Mus musculus Tango2 Transport and Golgi organization 2 homolog [P54797]

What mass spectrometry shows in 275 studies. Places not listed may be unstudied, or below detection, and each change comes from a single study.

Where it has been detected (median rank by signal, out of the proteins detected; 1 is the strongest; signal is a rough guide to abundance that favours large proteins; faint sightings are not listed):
- spinal cord stem cell cultures: no. 520 of 7700 (1 study)
- CGR8 cells: no. 700 of 6000 (1 study)
- primary neurons: no. 960 of 9200 (1 study)
- cardiomyocytes: no. 730 of 3900 (2 studies, 730 to 740)
- heart infarct border zone: no. 640 of 2900 (1 study)
- left ventricle: no. 900 of 4700 (6 studies, 550 to 1500)
- adipose tissue: no. 1200 of 6500 (1 study)
- ovary: no. 1400 of 7900 (1 study)
- heart: no. 1000 of 3900 (29 studies, middle half 840 to 1200)
- T cells: no. 1400 of 7400 (1 study)
- left atrium: no. 1200 of 5300 (2 studies, 880 to 1500)
- right ventricle: no. 1200 of 4800 (4 studies, 560 to 1500)
- right atrium: no. 1300 of 5500 (2 studies, 860 to 1700)
- heart left ventricle: no. 980 of 3200 (6 studies, 730 to 2300)
- dorsal root ganglion: no. 1800 of 8800 (2 studies, 1700 to 1900)
- posterior presomitic mesoderm: no. 1800 of 7400 (1 study)
- somites: no. 1800 of 7500 (1 study)
- midbrain: no. 1500 of 5100 (1 study)
- BV-2 cells: no. 2000 of 8100 (1 study)
- soleus muscle: no. 1500 of 4800 (5 studies, 1400 to 1900)
- glomerulus: no. 1900 of 7200 (2 studies, 810 to 3100)
- kidney tubules: no. 1900 of 6100 (2 studies, 1400 to 2300)
- anterior presomitic mesoderm: no. 2100 of 7500 (1 study)
- hypothalamus: no. 2000 of 6700 (4 studies, 950 to 2500)
- cortical neurons: no. 2200 of 6500 (4 studies, 590 to 4400)
- peripheral nerve: no. 1500 of 2900 (1 study)
- reticulocytes: no. 1400 of 2500 (1 study)
- kidney: no. 2200 of 5500 (20 studies, middle half 1800 to 2500)
- cerebral cortex: no. 2400 of 7000 (5 studies, 2100 to 3500)
- cortical cultures: no. 1900 of 4200 (1 study)
- pancreas: no. 2600 of 7400 (2 studies, 2500 to 2700)
- embryonic cerebral cortex: no. 2500 of 6200 (2 studies, 1400 to 3700)
- nucleus accumbens: no. 2400 of 5400 (1 study)
- cortex: no. 2600 of 6700 (1 study)
- cultured microglia: no. 2700 of 7000 (1 study)
- liver: no. 2400 of 5300 (60 studies, middle half 2000 to 2800)
- spleen: no. 3000 of 7900 (6 studies, 2000 to 3800)
- thalamus: no. 3100 of 8800 (1 study)
- spinal cord: no. 2000 of 3500 (3 studies, 1500 to 3100)
- cortical cultures (Mus musculus with Human alphaherpesvirus 1): no. 2200 of 4100 (1 study)
- retina: no. 3000 of 7300 (3 studies, 2300 to 4600)
- intestine: no. 3200 of 7800 (2 studies, 2400 to 3900)
- sciatic nerve: no. 3000 of 7000 (3 studies, 1400 to 4600)
- activated B cells: no. 3200 of 7800 (2 studies, 930 to 5500)
- LM3 cells: no. 2800 of 5800 (1 study)
- hepatocytes: no. 3000 of 6600 (3 studies, 1800 to 4400)
- diaphragm: no. 2900 of 6100 (1 study)
- astrocytes: no. 3000 of 6200 (1 study)
- hippocampus: no. 3100 of 6600 (13 studies, middle half 2400 to 3600)
- gastrocnemius muscle: no. 2400 of 4100 (3 studies, 2300 to 3300)
- quadriceps muscle: no. 2600 of 4700 (2 studies, 2100 to 3200)
- IMG microglial cells: no. 3400 of 7700 (2 studies, 2400 to 4400)
- late 1-cell embryo: no. 2800 of 5200 (2 studies, 2600 to 3100)
- intestinal organoids: no. 2900 of 5300 (2 studies, 2000 to 3800)
- brain: no. 3100 of 6300 (20 studies, middle half 2600 to 3900)
- muscle-tendon junction: no. 2300 of 3400 (1 study)
- MII oocytes: no. 2900 of 5200 (2 studies, 2800 to 2900)
- C2C12 cells: no. 3400 of 7200 (1 study)
- skeletal muscle: no. 2500 of 3800 (8 studies, middle half 2100 to 2800)
- hippocampal neurons: no. 3500 of 7300 (2 studies, 2700 to 4200)
- CD4+ T cells: no. 3300 of 6700 (4 studies, 1700 to 4500)
- podocytes: no. 3500 of 7400 (1 study)
- late 2-cell embryo: no. 3000 of 5200 (2 studies, 2500 to 3400)
- brown adipose tissue: no. 3000 of 5300 (4 studies, 1300 to 4900)
- pancreatic islets: no. 3800 of 8500 (2 studies, 2500 to 5200)
- colon: no. 3800 of 8200 (4 studies, 1800 to 5900)
- striatum: no. 3500 of 7000 (2 studies, 1900 to 5200)
- mast cells: no. 3400 of 6600 (1 study)
- Ba/F3 cells: no. 3200 of 5700 (1 study)
- preosteoclasts: no. 3200 of 5600 (1 study)
- skin fibroblasts: no. 3200 of 5400 (1 study)
- lung: no. 4100 of 8400 (3 studies, 2600 to 4700)
- bone marrow: no. 3900 of 7600 (2 studies, 2900 to 5000)
- activated CD4+ T cells: no. 3000 of 4400 (1 study)
- microglia: no. 3900 of 7200 (4 studies, 3400 to 5600)
- peritoneal macrophages: no. 3800 of 6800 (1 study)
- immortalized bone marrow-derived macrophages: no. 3500 of 5700 (2 studies, 3400 to 3600)
- thoracic aorta: no. 4100 of 7900 (1 study)
- cerebellum: no. 3600 of 6000 (3 studies, 3000 to 3700)
- subcutaneous adipose tissue: no. 3700 of 6200 (2 studies, 2100 to 5200)
- spinal cord macrophages: no. 4300 of 8400 (1 study)
- spermatocytes: no. 4000 of 7000 (1 study)
- small intestine: no. 3900 of 6900 (1 study)
- visceral adipose tissue: no. 3800 of 6300 (2 studies, 2400 to 5200)
- macrophages: no. 3500 of 5500 (2 studies, 3400 to 3700)
- prefrontal cortex: no. 3600 of 5600 (2 studies, 3000 to 4200)
- NIH-3T3 cells: no. 3400 of 4900 (1 study)
- embryonic fibroblasts: no. 4500 of 8200 (3 studies, 2800 to 6000)
- bone marrow inflammatory monocytes: no. 4100 of 6700 (1 study)
- bone marrow-derived macrophages: no. 4500 of 7800 (3 studies, 2800 to 4900)
- stomach: no. 4600 of 8000 (2 studies, 4300 to 4900)
- testis: no. 4900 of 8600 (3 studies, 1600 to 5300)
- gonadal adipose tissue: no. 4200 of 6400 (1 study)
- B cells: no. 4300 of 6800 (2 studies, 3700 to 4900)
- muscle stem cells: no. 4400 of 6900 (1 study)
- Hepa 1-6 cells: no. 4700 of 7800 (1 study)
- spermatogonia: no. 4600 of 7300 (1 study)
- round spermatids: no. 4500 of 7000 (1 study)
- brain endothelial cells: no. 4600 of 7200 (1 study)
- CD8+ T cells: no. 4500 of 6800 (2 studies, 4300 to 4700)
- lung fibroblasts: no. 4700 of 7100 (1 study)
- thymus: no. 5000 of 8000 (1 study)
- blood progenitor cells: no. 5300 of 8300 (1 study)
- embryonic stem cells: no. 5000 of 7200 (1 study)
- kidney glomerulus: no. 5500 of 8800 (1 study)
- gonadal white adipocytes: no. 5300 of 7600 (1 study)
- glomeruli: no. 6300 of 9700 (1 study)

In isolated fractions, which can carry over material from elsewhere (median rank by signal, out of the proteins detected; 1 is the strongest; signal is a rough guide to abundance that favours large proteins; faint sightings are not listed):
- heart, mitochondria: no. 440 of 3000 (1 study)
- heart, membranes: no. 1300 of 4900 (1 study)
- heart left ventricle, soluble fraction: no. 1500 of 5500 (1 study)
- bone marrow, membranes: no. 2000 of 8500 (1 study)
- brain microvessels, microvascular fragments: no. 2400 of 9100 (1 study)

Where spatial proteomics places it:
- cytoplasm: liver

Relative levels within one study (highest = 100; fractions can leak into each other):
- left ventricle 100, right ventricle 90, left atrium 31, right atrium 28
- late 2-cell embryo 100, 4-cell embryo 93, late 1-cell embryo 92, morula 89, down to blastocyst 44
- BV-2 cells 100, cultured microglia 55, microglia 31
- kidney 100, liver 75, brain 57
- heart 100, kidney 34, skeletal muscle 23, spleen 19, down to gonadal adipose tissue 11
- fractions of neural stem cells: cytosol 100, whole 47, nucleus 12

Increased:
- LPS + IL-4 stimulation vs naive, in primary B cells from mouse lymph nodes, activated in culture: 4.1-fold (n=3)
- day 3 vs day 0 of reprogramming, wild-type, in mouse embryonic fibroblasts and early iPSC colonies during reprogramming with Yamanaka factors: 2.9-fold (n=3)
- day 3 vs day 0 of reprogramming, CYLD-deficient, in mouse embryonic fibroblasts and early iPSC colonies during reprogramming with Yamanaka factors: 2.2-fold (n=3)
- 48 h of epiblast-like cell induction vs untreated, in mouse embryonic stem cells (E14TG2a) differentiated towards epiblast-like cells: 1.8-fold (n=4)
- 50 nM rapamycin (40 h) vs DMSO in Ctu1 knockout cells, in mouse EPP2 pancreatic cancer cells with doxycycline-induced Cas9: 4.7-fold (n=5)
- COX10 knockout vs wild type, in gastrocnemius muscle of adult male mice: 2.5-fold (n=3)
- heterozygous Chchd10 mutant knock-in vs wild type, in heart tissue of mice: 1.3-fold (n=4)
- 4 weeks vs 1 week of age, in kidney of C57BL/6J mice: 2.6-fold (n=10)
- IMT vs vehicle, both on a chow diet, in ultrapure mitochondria isolated from liver of adult male C57BL/6N mice on a chow diet: 1.7-fold (n=3)
- IMT vs vehicle, both on a high-fat diet, in ultrapure mitochondria isolated from liver of adult male C57BL/6N mice on a high-fat diet: 2.8-fold (n=3)
- tirapazamine-resistant subline (kept in 5 µM tirapazamine) vs parental line, in mouse MH22a hepatoma cells: 1.4-fold (n=3)
- beta-cell Vps41 knockout vs floxed control, in pancreatic islets of female mice: 2-fold (n=3)

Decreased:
- Lactobacillus reuteri lysate vs untreated, day 8 of differentiation, in 3T3-L1 adipocytes differentiated in culture: 3-fold (n=4)
- rapamycin vs no rapamycin, both with anti-IgM + anti-CD40 + IL-4, in primary B cells from mouse lymph nodes, activated in culture: 1.6-fold (n=3)
- activated vs naive, in primary B cells from mouse lymph nodes: quantified only in Naive (n=3)
- LPS and IL-4 (24 h) vs naive, in CD19+ B cells sorted from lymph nodes of adult C57BL/6 mice: 1.7-fold (n=3)
- anti-IgM + anti-CD40 (40 h) vs naive, in B cells purified from lymph nodes of adult C57BL/6 mice: 1.8-fold (n=3)
- CD3/CD28 activation for 24 h vs non-stimulated, empty vector, in primary CD4+ T cells from mice transduced with an empty vector: 1.6-fold (n=4)
- CD3/CD28 activation for 48 h vs non-stimulated, empty vector, in primary CD4+ T cells from mice transduced with an empty vector: 1.9-fold (n=4)
- CD3/CD28 stimulation for 48 h vs not stimulated, Foxk1 knockout, in CD8+ T cells from wild-type mice: 2.1-fold (n=4)
- CYLD-deficient vs wild-type, day 3 of reprogramming, in mouse embryonic fibroblasts and early iPSC colonies during reprogramming with Yamanaka factors: 1.6-fold (n=3)
- CYLD-deficient vs wild-type, day 4 of reprogramming, in mouse embryonic fibroblasts and early iPSC colonies during reprogramming with Yamanaka factors: 2-fold (n=3)
- Elp3 knockout vs control, both with 50 nM rapamycin, in mouse EPP2 pancreatic cancer cells with doxycycline-induced Cas9: 2.6-fold (n=5)
- intermittent time-restricted feeding vs ad libitum feeding, in wild type, in mitochondria isolated from hearts of mice: 9.3-fold (n=4)
- LPS (24 h) vs untreated, in immortalized mouse macrophages (wild type): 9.7-fold (n=3)
- LPS (6 h) vs untreated, in MARCKS knockout cells, in immortalized mouse macrophages with CRISPR MARCKS knockout: 11-fold (n=3)
- LPS (24 h) vs untreated, in MARCKS knockout cells, in immortalized mouse macrophages with CRISPR MARCKS knockout: 28-fold (n=3)
- unilateral ureteral obstruction vs sham operation, in kidney of adult mice: quantified only in Sham (n=5)
- hepatocyte GR knockout vs GFP control, fed at zeitgeber time 18, in liver of adult Nr3c1 fl/fl mice: 1.6-fold (n=6)
- hepatocyte Tsc1 knockout with RagA GTP vs wild type, in livers of adult female mice after 24 h fasting: 1.4-fold (n=4)
- IL-4 vs untreated, in cultured primary mouse mast cells: 1.5-fold (n=4)
- IgE and IL-33 vs untreated, in cultured primary mouse mast cells: 1.6-fold (n=4)
- IL-4 and IL-33 vs untreated, in cultured primary mouse mast cells: 2.2-fold (n=4)
- IgE, IL-4 and IL-33 vs untreated, in cultured primary mouse mast cells: 2.1-fold (n=4)
- Maea conditional knockout (Vav1-Cre) vs wild type, in sorted blood reticulocytes of mice: 1.6-fold (n=2)
- Pkp2 conditional knockout vs control, in right ventricle of mice: 1.5-fold (n=5)

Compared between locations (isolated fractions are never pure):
- isolated brain endothelial cells vs full brain tissue, in Mus musculus: 9.2-fold lower (n=4)
- kidney vs brain, in Mus musculus: 1.5-fold higher (n=2)
- kidney vs brain, in Mus musculus: 1.7-fold higher (n=2)
- kidney vs liver, ZT4, in Mus musculus nuclear extract: 4.7-fold higher (n=3)
- kidney vs liver, ZT7, in Mus musculus nuclear extract: 4.3-fold higher (n=3)
- left atrium vs left ventricle, in heart tissue of mice: 2.9-fold lower (n=3)
- nucleus vs whole cell input, in mouse neural stem cells: 3.7-fold lower (n=4)
- nucleus vs cytosol, in mouse neural stem cells: 8-fold lower (n=4)
- right atrium vs right ventricle, in heart tissue of mice: 3-fold lower (n=3)
- TIS vs parental cell lysate, in Mus musculus T-cell blasts: 3.2-fold higher (n=3)